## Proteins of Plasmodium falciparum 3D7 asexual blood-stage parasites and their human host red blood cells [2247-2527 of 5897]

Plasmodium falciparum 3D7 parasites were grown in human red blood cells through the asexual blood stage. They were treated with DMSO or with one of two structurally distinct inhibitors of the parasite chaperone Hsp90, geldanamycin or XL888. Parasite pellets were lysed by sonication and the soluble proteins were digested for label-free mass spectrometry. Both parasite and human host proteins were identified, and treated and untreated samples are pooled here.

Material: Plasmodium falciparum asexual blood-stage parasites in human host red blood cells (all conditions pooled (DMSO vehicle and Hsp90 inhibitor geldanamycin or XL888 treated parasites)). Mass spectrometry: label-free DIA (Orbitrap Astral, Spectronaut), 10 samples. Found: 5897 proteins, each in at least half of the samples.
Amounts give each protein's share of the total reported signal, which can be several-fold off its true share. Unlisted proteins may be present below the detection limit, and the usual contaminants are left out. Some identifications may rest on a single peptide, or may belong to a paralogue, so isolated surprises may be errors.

| Gene | Protein name | Matched species | Share (ppm) | Found in |
| --- | --- | --- | --- | --- |
| PF3D7_0317200 | Cdc2-related protein kinase 4 | Plasmodium falciparum | 66 | 10/10 |
| WIPI2 | WD repeat domain phosphoinositide-interacting protein 2 | Homo sapiens | 66 | 10/10 |
| PF3D7_0409800 | Zinc finger protein, putative | Plasmodium falciparum | 66 | 10/10 |
| C1orf198 | Uncharacterized protein C1orf198 | Homo sapiens | 66 | 10/10 |
| PARK7 | Parkinson disease protein 7 | Homo sapiens | 66 | 10/10 |
| PF3D7_1237800 | Ubiquitin-like modifier HUB1, putative | Plasmodium falciparum | 66 | 10/10 |
| PF3D7_1340300 | Nucleolar complex protein 2, putative | Plasmodium falciparum | 66 | 10/10 |
| HSPA5 | Endoplasmic reticulum chaperone BiP | Homo sapiens | 66 | 10/10 |
| PF3D7_0815500 | Plasmodium RESA N-terminal domain-containing protein | Plasmodium falciparum | 66 | 10/10 |
| PF3D7_1229300 | Rhoptry protein | Plasmodium falciparum | 66 | 10/10 |
| PF3D7_0717900 | Thioredoxin-like protein | Plasmodium falciparum | 66 | 10/10 |
| PF3D7_0629000 | Glucosamine 6-phosphate N-acetyltransferase | Plasmodium falciparum | 66 | 10/10 |
| PF3D7_1108000 | IWS1-like protein, putative | Plasmodium falciparum | 66 | 10/10 |
| DPP3 | Dipeptidyl peptidase 3 | Homo sapiens | 66 | 10/10 |
| PF3D7_0818700 | DNA helicase, putative | Plasmodium falciparum | 66 | 10/10 |
| PF3D7_1443400 | WD repeat-containing protein | Plasmodium falciparum | 66 | 10/10 |
| PF3D7_1121900 | Serine/threonine protein kinase, putative | Plasmodium falciparum | 66 | 10/10 |
| PF3D7_0828500 | Translation initiation factor eIF2B subunit alpha | Plasmodium falciparum | 66 | 10/10 |
| PF3D7_0619900 | Splicing factor 3A subunit 2, putative | Plasmodium falciparum | 66 | 10/10 |
| CHMP2A | Charged multivesicular body protein 2a | Homo sapiens | 66 | 10/10 |
| PF3D7_0529300 | Apicoplast TIC22 protein | Plasmodium falciparum | 66 | 10/10 |
| PF3D7_1314500 | Transmembrane emp24 domain-containing protein, putative | Plasmodium falciparum | 66 | 10/10 |
| ATG3 | Ubiquitin-like-conjugating enzyme ATG3 | Homo sapiens | 66 | 10/10 |
| PF3D7_0804600 | tRNA pseudouridine synthase, putative | Plasmodium falciparum | 66 | 10/10 |
| PF3D7_0922800 | WD repeat-containing protein | Plasmodium falciparum | 66 | 10/10 |
| PF3D7_1202700 | AATF leucine zipper-containing domain-containing protein | Plasmodium falciparum | 66 | 10/10 |
| PF3D7_0213500 | Tetratricopeptide repeat protein, putative | Plasmodium falciparum | 66 | 10/10 |
| PF41 | Merozoite surface protein P41 | Plasmodium falciparum | 66 | 10/10 |
| PF3D7_0808300 | Ubiquitin regulatory protein, putative | Plasmodium falciparum | 66 | 10/10 |
| PF3D7_1139300 | AP2 domain transcription factor, putative | Plasmodium falciparum | 65 | 10/10 |
| PF3D7_1141700 | OTU domain-containing protein, putative | Plasmodium falciparum | 65 | 10/10 |
| PFC0810c | Uncharacterized protein PFC0810c | Plasmodium falciparum | 65 | 10/10 |
| NAPB | Beta-soluble NSF attachment protein | Homo sapiens | 65 | 10/10 |
| PF3D7_0611900 | Lsm12, putative | Plasmodium falciparum | 65 | 10/10 |
| PGM2L1 | Glucose 1,6-bisphosphate synthase | Homo sapiens | 65 | 10/10 |
| PF3D7_1144600 | Transcription initiation factor IIF subunit beta, putative | Plasmodium falciparum | 65 | 10/10 |
| PF3D7_0612200 | Leucine-rich repeat protein | Plasmodium falciparum | 65 | 10/10 |
| PF3D7_1359000 | Uncharacterized protein | Plasmodium falciparum | 65 | 10/10 |
| PF3D7_1463500 | Fam-a protein | Plasmodium falciparum | 65 | 10/10 |
| PF3D7_0210200 | Uncharacterized protein PF3D7_0210200 | Plasmodium falciparum | 65 | 10/10 |
| MINPP1 | Multiple inositol polyphosphate phosphatase 1 | Homo sapiens | 65 | 10/10 |
| PF3D7_0410900 | GRIP domain-containing protein | Plasmodium falciparum | 65 | 10/10 |
| GPS1 | COP9 signalosome complex subunit 1 | Homo sapiens | 65 | 10/10 |
| PF3D7_1408500 | Uncharacterized protein | Plasmodium falciparum | 65 | 10/10 |
| PF3D7_0729100 | Allantoicase domain-containing protein | Plasmodium falciparum | 65 | 10/10 |
| PF3D7_1440100 | Rad21/Rec8-like protein N-terminal domain-containing protein | Plasmodium falciparum | 65 | 10/10 |
| PF3D7_1364500 | Exosome complex component RRP45, putative | Plasmodium falciparum | 65 | 10/10 |
| PF3D7_1131800 | Oxysterol-binding protein, putative | Plasmodium falciparum | 65 | 10/10 |
| BAG6 | Large proline-rich protein BAG6 | Homo sapiens | 65 | 10/10 |
| PF3D7_1002000 | Uncharacterized protein | Plasmodium falciparum | 65 | 10/10 |
| PF3D7_0411900 | DNA polymerase | Plasmodium falciparum | 65 | 10/10 |
| PF3D7_1102400 | Phosphopantothenate--cysteine ligase, putative | Plasmodium falciparum | 65 | 10/10 |
| PF3D7_1221000 | Histone-lysine N-methyltransferase, H3 lysine-4 specific | Plasmodium falciparum | 65 | 10/10 |
| PF3D7_1022600 | Kelch protein K10 | Plasmodium falciparum | 65 | 10/10 |
| PF3D7_1252600 | Esterase, putative | Plasmodium falciparum | 65 | 10/10 |
| PF3D7_1107500 | Prefoldin, putative | Plasmodium falciparum | 65 | 10/10 |
| PF3D7_1119500 | AP-4 complex subunit mu, putative | Plasmodium falciparum | 64 | 10/10 |
| PF3D7_0110800 | Transcription initiation factor TFIIB, putative | Plasmodium falciparum | 64 | 10/10 |
| LANCL2 | LanC-like protein 2 | Homo sapiens | 64 | 10/10 |
| ATRIP | ATR-interacting protein | Homo sapiens | 64 | 10/10 |
| PF3D7_0808100 | AP-3 complex subunit delta, putative | Plasmodium falciparum | 64 | 10/10 |
| PF3D7_0218200 | SUZ domain-containing protein, putative | Plasmodium falciparum | 64 | 10/10 |
| AQP3 | Aquaporin-3 | Homo sapiens | 64 | 10/10 |
| PF3D7_1368400 | Ribosomal protein L1, putative | Plasmodium falciparum | 64 | 10/10 |
| PF3D7_0917500 | J domain-containing protein | Plasmodium falciparum | 64 | 10/10 |
| NIT1 | Deaminated glutathione amidase | Homo sapiens | 64 | 10/10 |
| PF3D7_0606500 | Polypyrimidine tract-binding protein, putative | Plasmodium falciparum | 64 | 10/10 |
| PF3D7_0527300 | Methionine aminopeptidase | Plasmodium falciparum | 64 | 10/10 |
| ABCC5 | ATP-binding cassette sub-family C member 5 | Homo sapiens | 64 | 10/10 |
| PF3D7_1313800 | AP-3 complex subunit delta | Plasmodium falciparum | 64 | 10/10 |
| PF3D7_1003400 | SET domain protein | Plasmodium falciparum | 64 | 10/10 |
| PF3D7_1419900 | Cleavage and polyadenylation specificity factor subunit 4, putative | Plasmodium falciparum | 64 | 10/10 |
| PF3D7_1351000 | Phosphatidylinositol transfer protein, putative | Plasmodium falciparum | 64 | 10/10 |
| PF3D7_1419100 | ATP-dependent rRNA helicase SPB4, putative | Plasmodium falciparum | 64 | 10/10 |
| PF3D7_1349800 | GPN-loop GTPase 3 | Plasmodium falciparum | 64 | 10/10 |
| PF3D7_0109200 | Cleavage and polyadenylation specificity factor subunit 5 | Plasmodium falciparum | 64 | 10/10 |
| PF3D7_0513500 | Mitochondrial import inner membrane translocase subunit TIM16, putative | Plasmodium falciparum | 64 | 10/10 |
| PF3D7_0522200 | Transcription initiation factor TFIID subunit 10, putative | Plasmodium falciparum | 63 | 10/10 |
| PF3D7_1443000 | Serine/threonine protein kinase | Plasmodium falciparum | 63 | 10/10 |
| PF3D7_0503100 | 4-diphosphocytidyl-2-C-methyl-D-erythritol kinase, putative | Plasmodium falciparum | 63 | 10/10 |
| H2AC11/H2AC7/H2AC20/… | Histone H2A type 1 | Homo sapiens | 63 | 10/10 |
| PF3D7_0831600 | Cytoadherence linked asexual protein 8 | Plasmodium falciparum | 63 | 10/10 |
| EFL1 | Elongation factor-like GTPase 1 | Homo sapiens | 63 | 10/10 |
| PF3D7_1367500 | cytochrome-b5 reductase | Plasmodium falciparum | 63 | 10/10 |
| PF3D7_0921700 | Uncharacterized protein | Plasmodium falciparum | 63 | 10/10 |
| PF3D7_1430300 | diphosphoinositol-pentakisphosphate 1-kinase | Plasmodium falciparum | 63 | 10/10 |
| PF3D7_1038800 | RESA-like protein with PHIST and DnaJ domains | Plasmodium falciparum | 63 | 10/10 |
| PF3D7_0527600 | DNA polymerase delta subunit 3 | Plasmodium falciparum | 63 | 10/10 |
| PF3D7_1404500 | rRNA biogenesis protein RRP5, putative | Plasmodium falciparum | 63 | 10/10 |
| PF3D7_0709200 | Glutaredoxin-like protein | Plasmodium falciparum | 63 | 10/10 |
| PF3D7_1307100 | U3 small nucleolar RNA-associated protein 6, putative | Plasmodium falciparum | 63 | 10/10 |
| PF3D7_1032100 | mRNA-decapping enzyme subunit 1, putative | Plasmodium falciparum | 63 | 10/10 |
| PF3D7_1122500 | Uncharacterized protein | Plasmodium falciparum | 63 | 10/10 |
| PF3D7_0525400 | 7-helix-1 protein | Plasmodium falciparum | 63 | 10/10 |
| PF3D7_1420000 | Splicing factor 3B subunit 4, putative | Plasmodium falciparum | 63 | 10/10 |
| PF3D7_0820200 | CDP-diacylglycerol--glycerol-3-phosphate 3-phosphatidyltransferase | Plasmodium falciparum | 63 | 10/10 |
| PF3D7_0311800 | ATP synthase F0 subunit d-like protein, putative | Plasmodium falciparum | 63 | 10/10 |
| PF3D7_1433300 | Chromatin assembly factor 1 P55 subunit, putative | Plasmodium falciparum | 63 | 10/10 |
| PF3D7_1309700 | Vacuolar protein sorting-associated protein 18, putative | Plasmodium falciparum | 63 | 10/10 |
| PF3D7_0919800 | Oxidation resistance protein 1 | Plasmodium falciparum | 63 | 10/10 |
| PF3D7_1148000 | Serine/threonine protein kinase, putative | Plasmodium falciparum | 63 | 10/10 |
| PTPA | Serine/threonine-protein phosphatase 2A activator | Homo sapiens | 63 | 10/10 |
| GAP45 | Glideosome-associated protein 45 | Plasmodium falciparum | 63 | 10/10 |
| PF3D7_0913300 | NAD(+) kinase | Plasmodium falciparum | 63 | 10/10 |
| PF3D7_0611700 | 60S ribosomal protein L39 | Plasmodium falciparum | 63 | 10/10 |
| SLC6A11 | Sodium- and chloride-dependent GABA transporter 3 | Homo sapiens | 63 | 10/10 |
| PF3D7_1143000 | Alpha/beta hydrolase, putative | Plasmodium falciparum | 62 | 10/10 |
| PF3D7_1011000 | Inner membrane complex sub-compartment protein 1 | Plasmodium falciparum | 62 | 10/10 |
| PF3D7_1305000 | MCL1 domain-containing protein, putative | Plasmodium falciparum | 62 | 10/10 |
| PF3D7_0518000 | NOSIP domain-containing protein, putative | Plasmodium falciparum | 62 | 10/10 |
| PF3D7_0219900 | Uncharacterized protein | Plasmodium falciparum | 62 | 10/10 |
| PF3D7_0825400 | ATP synthase-associated protein, putative | Plasmodium falciparum | 62 | 10/10 |
| PF3D7_0925800 | Armadillo repeat protein, putative | Plasmodium falciparum | 62 | 10/10 |
| PF3D7_1219000 | Formin 2 | Plasmodium falciparum | 62 | 10/10 |
| PF3D7_1104700.2 | DNA-directed RNA polymerase III subunit RPC8, putative | Plasmodium falciparum | 62 | 10/10 |
| PF3D7_1125100 | ATP synthase F0 subunit b-like protein, putative | Plasmodium falciparum | 62 | 10/10 |
| PFAS | Phosphoribosylformylglycinamidine synthase | Homo sapiens | 62 | 10/10 |
| PF3D7_0621300 | mRNA-binding protein PUF3 | Plasmodium falciparum | 62 | 10/10 |
| GOLGA7 | Golgin subfamily A member 7 | Homo sapiens | 62 | 10/10 |
| PF3D7_0522300 | 18S rRNA (Guanine-N(7))-methyltransferase, putative | Plasmodium falciparum | 62 | 10/10 |
| ATP5F1B | ATP synthase F(1) complex subunit beta, mitochondrial | Homo sapiens | 62 | 10/10 |
| EIF4G1 | Eukaryotic translation initiation factor 4 gamma 1 | Homo sapiens | 62 | 10/10 |
| PF3D7_0606100 | Negative elongation factor E | Plasmodium falciparum | 62 | 10/10 |
| PF3D7_1447100 | Uncharacterized protein | Plasmodium falciparum | 62 | 10/10 |
| NAXE | NAD(P)H-hydrate epimerase | Homo sapiens | 62 | 10/10 |
| PF3D7_0928600 | Uncharacterized protein | Plasmodium falciparum | 62 | 10/10 |
| CDK6 | Cyclin-dependent kinase 6 | Homo sapiens | 62 | 10/10 |
| PF3D7_0312500 | Major facilitator superfamily-related transporter, putative | Plasmodium falciparum | 62 | 10/10 |
| PF3D7_0609900 | Tetratricopeptide repeat protein | Plasmodium falciparum | 62 | 10/10 |
| CYRIB | CYFIP-related Rac1 interactor B | Homo sapiens | 62 | 10/10 |
| PF3D7_0530200 | Phosphoenolpyruvate/phosphate translocator | Plasmodium falciparum | 62 | 10/10 |
| CHID1 | Chitinase domain-containing protein 1 | Homo sapiens | 62 | 10/10 |
| PF3D7_1209000 | Mago-binding protein, putative | Plasmodium falciparum | 62 | 10/10 |
| AKR7A2 | Aflatoxin B1 aldehyde reductase member 2 | Homo sapiens | 62 | 10/10 |
| USP9X | Ubiquitin carboxyl-terminal hydrolase 9X | Homo sapiens | 62 | 10/10 |
| PF3D7_0609000 | Nucleoporin NUP637, putative | Plasmodium falciparum | 62 | 10/10 |
| CLU | Clusterin | Homo sapiens | 61 | 10/10 |
| MARK3 | MAP/microtubule affinity-regulating kinase 3 | Homo sapiens | 61 | 10/10 |
| PF3D7_0708000 | Cytoskeleton associated protein, putative | Plasmodium falciparum | 61 | 10/10 |
| PF3D7_0506100 | 60S ribosomal subunit protein L24, putative | Plasmodium falciparum | 61 | 10/10 |
| PF14_0570 | NAD(P)H-hydrate epimerase | Plasmodium falciparum | 61 | 10/10 |
| PF3D7_0807000 | YEATS domain-containing protein, putative | Plasmodium falciparum | 61 | 10/10 |
| CSNK2B | Casein kinase II subunit beta | Homo sapiens | 61 | 10/10 |
| PF3D7_0218700 | Pre-mRNA-processing protein 45, putative | Plasmodium falciparum | 61 | 10/10 |
| RAB43 | Ras-related protein Rab-43 | Homo sapiens | 61 | 9/10 |
| PAICS | Bifunctional phosphoribosylaminoimidazole carboxylase/phosphoribosylaminoimidazole succinocarboxamide synthetase | Homo sapiens | 61 | 10/10 |
| STX2 | Syntaxin-2 | Homo sapiens | 61 | 10/10 |
| PF3D7_0820500 | Protein transport protein YIF1, putative | Plasmodium falciparum | 61 | 10/10 |
| SLC2A4 | Solute carrier family 2, facilitated glucose transporter member 4 | Homo sapiens | 61 | 10/10 |
| PF3D7_1402000 | Exopolyphosphatase | Plasmodium falciparum | 61 | 10/10 |
| PF3D7_1010100 | PI31 domain-containing protein, putative | Plasmodium falciparum | 61 | 10/10 |
| PF3D7_0915100 | SUMO-conjugating enzyme UBC9 | Plasmodium falciparum | 61 | 10/10 |
| PF3D7_1358000 | Patatin-like phospholipase, putative | Plasmodium falciparum | 61 | 10/10 |
| PF3D7_1029400 | LEM3/CDC50 family protein, putative | Plasmodium falciparum | 61 | 10/10 |
| PLSCR4 | Phospholipid scramblase 4 | Homo sapiens | 61 | 10/10 |
| PF3D7_0407300 | Transcription factor, putative | Plasmodium falciparum | 61 | 10/10 |
| DENR | Density-regulated protein | Homo sapiens | 61 | 10/10 |
| CHORDC1 | Cysteine and histidine-rich domain-containing protein 1 | Homo sapiens | 61 | 10/10 |
| PF3D7_0936300 | Ring-exported protein 3 | Plasmodium falciparum | 61 | 10/10 |
| PF3D7_1315000 | Uncharacterized protein | Plasmodium falciparum | 61 | 10/10 |
| PF3D7_1122200 | JmjC domain-containing protein, putative | Plasmodium falciparum | 61 | 10/10 |
| PF3D7_1223300 | DNA topoisomerase (ATP-hydrolyzing) | Plasmodium falciparum | 61 | 10/10 |
| PF3D7_1239800 | Repetitive organellar protein | Plasmodium falciparum | 61 | 10/10 |
| HMBS | Porphobilinogen deaminase | Homo sapiens | 61 | 10/10 |
| PF3D7_1006500 | Uncharacterized protein | Plasmodium falciparum | 61 | 10/10 |
| FN3KRP | Ketosamine-3-kinase | Homo sapiens | 61 | 10/10 |
| PF3D7_1013600 | Uncharacterized protein | Plasmodium falciparum | 61 | 10/10 |
| PF3D7_0908400 | Uncharacterized protein | Plasmodium falciparum | 61 | 10/10 |
| PF3D7_0111400 | Uncharacterized protein | Plasmodium falciparum | 61 | 10/10 |
| EFNB1 | Ephrin-B1 | Homo sapiens | 60 | 10/10 |
| UCHL3 | Ubiquitin carboxyl-terminal hydrolase UCHL3 | Plasmodium falciparum | 60 | 10/10 |
| PF3D7_1448000 | U3 small nucleolar RNA-associated protein 12, putative | Plasmodium falciparum | 60 | 10/10 |
| RNF126 | E3 ubiquitin-protein ligase RNF126 | Homo sapiens | 60 | 10/10 |
| RILP | Rab-interacting lysosomal protein | Homo sapiens | 60 | 10/10 |
| PF3D7_0405800 | Uncharacterized protein | Plasmodium falciparum | 60 | 10/10 |
| GMPR2 | GMP reductase 2 | Homo sapiens | 60 | 10/10 |
| HNRNPA1 | Heterogeneous nuclear ribonucleoprotein A1 | Homo sapiens | 60 | 10/10 |
| EIF1AY | Eukaryotic translation initiation factor 1A, Y-chromosomal | Homo sapiens | 60 | 10/10 |
| PF3D7_1131100 | Serpentine receptor, putative | Plasmodium falciparum | 60 | 10/10 |
| CYSTM1 | Cysteine-rich and transmembrane domain-containing protein 1 | Homo sapiens | 60 | 10/10 |
| ARL6IP5 | PRA1 family protein 3 | Homo sapiens | 60 | 10/10 |
| PF3D7_1245100 | Kinesin-13, putative | Plasmodium falciparum | 60 | 10/10 |
| DYNLL2 | Dynein light chain 2, cytoplasmic | Homo sapiens | 60 | 10/10 |
| PF3D7_1105300 | Uncharacterized protein | Plasmodium falciparum | 60 | 10/10 |
| PF3D7_1439300 | Sad1/UNC domain-containing protein, putative | Plasmodium falciparum | 60 | 10/10 |
| PF3D7_1248500 | Bax inhibitor 1, putative | Plasmodium falciparum | 60 | 10/10 |
| PF3D7_0530100 | SNARE protein, putative | Plasmodium falciparum | 60 | 10/10 |
| VPS13C | Intermembrane lipid transfer protein VPS13C | Homo sapiens | 60 | 10/10 |
| PF3D7_0731200 | Fam-b protein | Plasmodium falciparum | 60 | 7/10 |
| PF3D7_0915000 | NADH:ubiquinone reductase (non-electrogenic) | Plasmodium falciparum | 60 | 10/10 |
| PF3D7_0618000 | CCAAT-box DNA binding protein subunit B | Plasmodium falciparum | 60 | 10/10 |
| PF3D7_0301400 | Uncharacterized protein | Plasmodium falciparum | 60 | 10/10 |
| UROD | Uroporphyrinogen decarboxylase | Homo sapiens | 60 | 10/10 |
| ABCA7 | Phospholipid-transporting ATPase ABCA7 | Homo sapiens | 60 | 10/10 |
| PF3D7_0816100 | Phosphopantothenoylcysteine decarboxylase, putative | Plasmodium falciparum | 60 | 10/10 |
| PF3D7_0927600 | RNA-binding protein, putative | Plasmodium falciparum | 60 | 10/10 |
| PF3D7_0503900 | Phytanoyl-CoA dioxygenase | Plasmodium falciparum | 60 | 10/10 |
| CC2D1A | Coiled-coil and C2 domain-containing protein 1A | Homo sapiens | 60 | 10/10 |
| PF3D7_0903500 | Nucleoporin NUP138, putative | Plasmodium falciparum | 60 | 10/10 |
| PF3D7_1128500 | Fe-S cluster assembly protein, putative | Plasmodium falciparum | 59 | 10/10 |
| PF3D7_0701600 | Pfmc-2TM Maurer's cleft two transmembrane protein | Plasmodium falciparum | 59 | 10/10 |
| PF3D7_0731100 | EMP1-trafficking protein | Plasmodium falciparum | 59 | 10/10 |
| RAB6B | Ras-related protein Rab-6B | Homo sapiens | 59 | 10/10 |
| ACOT4 | Peroxisomal succinyl-coenzyme A thioesterase | Homo sapiens | 59 | 10/10 |
| PF3D7_1439600 | Cytochrome c oxidase subunit ApiCOX26, putative | Plasmodium falciparum | 59 | 10/10 |
| PF3D7_1205800 | High mobility group protein B3, putative | Plasmodium falciparum | 59 | 10/10 |
| PF3D7_1353400 | Ran-binding protein, putative | Plasmodium falciparum | 59 | 10/10 |
| ADISSP | Adipose-secreted signaling protein | Homo sapiens | 59 | 10/10 |
| PF3D7_0921600 | Tetratricopeptide repeat protein, putative | Plasmodium falciparum | 59 | 10/10 |
| PF3D7_0409300 | Methyltransferase, putative | Plasmodium falciparum | 59 | 10/10 |
| PF3D7_1427800 | Exosome complex component RRP41 | Plasmodium falciparum | 59 | 10/10 |
| PF3D7_0505600 | BCNT-C domain-containing protein | Plasmodium falciparum | 59 | 10/10 |
| ADK | Adenosine kinase | Homo sapiens | 59 | 10/10 |
| PF3D7_0711400 | Histone deacetylase complex subunit SAP18, putative | Plasmodium falciparum | 59 | 10/10 |
| PF3D7_1412400 | PIPK domain-containing protein | Plasmodium falciparum | 59 | 10/10 |
| PF3D7_0504000 | Cation transporting P-ATPase | Plasmodium falciparum | 59 | 10/10 |
| RAB8B | Ras-related protein Rab-8B | Homo sapiens | 59 | 10/10 |
| PF3D7_1408700 | ubiquitinyl hydrolase 1 | Plasmodium falciparum | 59 | 10/10 |
| PF3D7_0813600 | Translation initiation factor SUI1, putative | Plasmodium falciparum | 59 | 10/10 |
| PPA2 | Inorganic pyrophosphatase 2, mitochondrial | Homo sapiens | 59 | 10/10 |
| ARL6IP1 | ADP-ribosylation factor-like protein 6-interacting protein 1 | Homo sapiens | 59 | 10/10 |
| PF3D7_0803100 | U3 small nucleolar RNA-associated protein 14, putative | Plasmodium falciparum | 59 | 10/10 |
| PF3D7_1330000.1 | PITH domain-containing protein, putative | Plasmodium falciparum | 59 | 10/10 |
| PF3D7_1327600 | Nicotinamide/nicotinic acid mononucleotide adenylyltransferase | Plasmodium falciparum | 59 | 10/10 |
| PF3D7_0205600 | Uncharacterized protein | Plasmodium falciparum | 59 | 10/10 |
| PF3D7_1023100 | Dynein heavy chain, putative | Plasmodium falciparum | 59 | 10/10 |
| PF3D7_0415400 | Coatomer subunit zeta | Plasmodium falciparum | 59 | 10/10 |
| PF3D7_1207000 | Uncharacterized protein | Plasmodium falciparum | 59 | 10/10 |
| PF3D7_0212100 | Transcription factor with AP2 domain(S) | Plasmodium falciparum | 59 | 10/10 |
| PF3D7_0615600 | Zinc finger protein, putative | Plasmodium falciparum | 59 | 10/10 |
| PSME1 | Proteasome activator complex subunit 1 | Homo sapiens | 59 | 10/10 |
| PF3D7_0906100 | Vacuolar protein sorting-associated protein 46, putative | Plasmodium falciparum | 59 | 10/10 |
| PF3D7_1309200 | Protein phosphatase PPM6, putative | Plasmodium falciparum | 58 | 10/10 |
| PF3D7_0405700 | histidinol-phosphate transaminase | Plasmodium falciparum | 58 | 10/10 |
| ABHD14B | Putative protein-lysine deacylase ABHD14B | Homo sapiens | 58 | 10/10 |
| ALDH16A1 | Aldehyde dehydrogenase family 16 member A1 | Homo sapiens | 58 | 10/10 |
| PLPBP | Pyridoxal phosphate homeostasis protein | Homo sapiens | 58 | 10/10 |
| PF3D7_1455200.1 | Methyltransferase, putative | Plasmodium falciparum | 58 | 10/10 |
| PF3D7_1022800 | 4-hydroxy-3-methylbut-2-en-1-yl diphosphate synthase (Ferredoxin), putative | Plasmodium falciparum | 58 | 10/10 |
| PF3D7_0816400 | EF-hand calcium-binding domain-containing protein, putative | Plasmodium falciparum | 58 | 10/10 |
| PF3D7_1467900 | Oxidation resistance protein 1 | Plasmodium falciparum | 58 | 10/10 |
| SCYL1 | N-terminal kinase-like protein | Homo sapiens | 58 | 10/10 |
| PF3D7_0527900 | RNA helicase | Plasmodium falciparum | 58 | 10/10 |
| PF3D7_0405100 | Protein transport protein Sec24B, putative | Plasmodium falciparum | 58 | 10/10 |
| PF3D7_0723000 | tRNA(His) guanylyltransferase | Plasmodium falciparum | 58 | 10/10 |
| ARPC1B | Actin-related protein 2/3 complex subunit 1B | Homo sapiens | 58 | 10/10 |
| PF3D7_0627300 | RING-type E3 ubiquitin transferase | Plasmodium falciparum | 58 | 10/10 |
| PF3D7_0510100 | Protein kinase | Plasmodium falciparum | 58 | 10/10 |
| PF3D7_0417300 | LETM1-like protein, putative | Plasmodium falciparum | 58 | 10/10 |
| PF3D7_1307200 | DnaJ protein, putative | Plasmodium falciparum | 58 | 10/10 |
| PF3D7_1301400 | Uncharacterized protein | Plasmodium falciparum | 58 | 10/10 |
| PF3D7_1311300 | ATP synthase subunit gamma | Plasmodium falciparum | 58 | 10/10 |
| AIDA | Axin interactor, dorsalization-associated protein | Homo sapiens | 58 | 10/10 |
| PF3D7_0207400 | Serine repeat antigen 7 | Plasmodium falciparum | 58 | 10/10 |
| PF3D7_0926100 | Protein kinase, putative | Plasmodium falciparum | 58 | 10/10 |
| DDB1 | DNA damage-binding protein 1 | Homo sapiens | 58 | 10/10 |
| MAL13P1.96 | Structural maintenance of chromosomes protein 2 | Plasmodium falciparum | 58 | 10/10 |
| PF3D7_0108800 | Mitochondrial carrier protein, putative | Plasmodium falciparum | 58 | 10/10 |
| RBM22 | Pre-mRNA-splicing factor RBM22 homolog | Plasmodium falciparum | 58 | 10/10 |
| PF3D7_1465200 | Mediator of RNA polymerase II transcription subunit 4, putative | Plasmodium falciparum | 58 | 10/10 |
| PF3D7_1436900 | Bis(5'-adenosyl)-triphosphatase | Plasmodium falciparum | 58 | 10/10 |
| PF3D7_1436800 | ATP-dependent Clp protease proteolytic subunit | Plasmodium falciparum | 57 | 10/10 |
| PF3D7_0518500 | RNA helicase | Plasmodium falciparum | 57 | 10/10 |
| STK11 | Serine/threonine-protein kinase STK11 | Homo sapiens | 57 | 10/10 |
| PEF1 | Peflin | Homo sapiens | 57 | 10/10 |
| PF3D7_1408900 | tRNA-dihydrouridine synthase | Plasmodium falciparum | 57 | 10/10 |
| PRNP | Major prion protein | Homo sapiens | 57 | 10/10 |
| IscA1 | Iron-sulfur assembly protein IscA1 | Plasmodium falciparum | 57 | 10/10 |
| OTUB1 | Ubiquitin thioesterase OTUB1 | Homo sapiens | 57 | 10/10 |
| TLCD4 | TLC domain-containing protein 4 | Homo sapiens | 57 | 10/10 |
| PREP | Prolyl endopeptidase | Homo sapiens | 57 | 10/10 |
| PF3D7_0914400 | At4g15545-like C-terminal domain-containing protein | Plasmodium falciparum | 57 | 10/10 |
| EPB41L2 | Band 4.1-like protein 2 | Homo sapiens | 57 | 10/10 |
| PF3D7_1447800 | Calponin homology domain-containing protein, putative | Plasmodium falciparum | 57 | 10/10 |
| PF3D7_0718100 | Exported serine/threonine protein kinase | Plasmodium falciparum | 57 | 10/10 |
| PF3D7_0615400 | Ribonuclease, putative | Plasmodium falciparum | 57 | 10/10 |
| ZDHHC2 | Palmitoyltransferase ZDHHC2 | Homo sapiens | 57 | 9/10 |
| PF3D7_1136800 | DnaJ protein, putative | Plasmodium falciparum | 57 | 10/10 |
| PF3D7_1009200 | Ribonuclease, putative | Plasmodium falciparum | 57 | 10/10 |
| PSMG1 | Proteasome assembly chaperone 1 | Homo sapiens | 57 | 10/10 |
| PF3D7_1462900 | ATPase AAA-type core domain-containing protein | Plasmodium falciparum | 57 | 10/10 |